RUVBL2 (RuvB-like 2) in Bos taurus

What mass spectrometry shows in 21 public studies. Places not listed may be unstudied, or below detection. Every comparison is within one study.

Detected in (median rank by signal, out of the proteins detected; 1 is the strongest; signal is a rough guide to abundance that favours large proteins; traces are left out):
rumen epithelium [no. 420 of 3000 (1 study)]
blastocyst [no. 380 of 2200 (2 studies, 290 to 470)]
arcuate nucleus [no. 570 of 4300 (1 study)]
peripheral blood lymphocytes [no. 380 of 1900 (1 study)]
MDBK cells [no. 520 of 3100 (1 study)]
8-12 cell embryo [no. 380 of 1600 (1 study)]
MDBK cells (Bos taurus with Caprine alphaherpesvirus 1) [no. 540 of 3100 (1 study)]
4-6 cell embryo [no. 400 of 1600 (1 study)]
granulosa cells [no. 660 of 4100 (1 study)]
testis [no. 720 of 4400 (1 study)]
embryo [no. 470 of 1700 (1 study)]
cumulus cells [no. 550 of 2100 (1 study)]
anterior pituitary [no. 830 of 3800 (1 study)]
endometrial epithelial cells [no. 570 of 1700 (1 study)]
myoblasts [no. 980 of 4800 (1 study)]
kidney [no. 1000 of 5200 (1 study)]
milk somatic cells [no. 630 of 1500 (1 study)]
corpus luteum [no. 770 of 1700 (1 study)]
oocytes [no. 570 of 840 (1 study)]
submandibular gland [no. 1900 of 3100 (1 study)]

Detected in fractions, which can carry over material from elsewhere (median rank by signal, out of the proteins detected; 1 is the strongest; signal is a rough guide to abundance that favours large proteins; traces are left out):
fetal bovine serum, small extracellular vesicles [no. 110 of 800 (1 study)]
endometrium, decellularized extracellular matrix [no. 280 of 1900 (1 study)]
oviduct, decellularized extracellular matrix [no. 310 of 2500 (1 study)]
ovarian cortex, decellularized extracellular matrix [no. 300 of 1900 (1 study)]
ovarian medulla, decellularized extracellular matrix [no. 330 of 2200 (1 study)]
uterine fluid, extracellular vesicles [no. 280 of 1200 (1 study)]

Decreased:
corpus luteum of German Fleckvieh dairy cows | pregnancy month >7 vs month 1-2 | 2.1× (n=8)
small extracellular vesicles isolated by ultracentrifugation from foetal bovine serum | heat inactivation after EV depletion vs no heat inactivation | 3.4× (n=3)